== Gallus gallus Uncharacterized protein (C1GALT1C1) [E1BSH4] ==

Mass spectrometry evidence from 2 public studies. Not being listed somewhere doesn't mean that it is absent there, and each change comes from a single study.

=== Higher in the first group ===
- day 15 vs day 1 of chondrogenic culture, in chondrogenic micromass cultures from chicken embryonic limb bud chondroprogenitor cells: 1.8-fold (n=3)
- day 6 vs day 1 of chondrogenic culture, in chondrogenic micromass cultures from chicken embryonic limb bud chondroprogenitor cells: 1.8-fold (n=3)

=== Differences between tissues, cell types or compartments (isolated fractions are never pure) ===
- migrasomes (collagen) vs cell body, in Gallus gallus embryo cells: 2.7-fold higher (n=3)
- migrasomes (trypsin) vs cell body, in Gallus gallus embryo cells: 2.3-fold higher (n=2)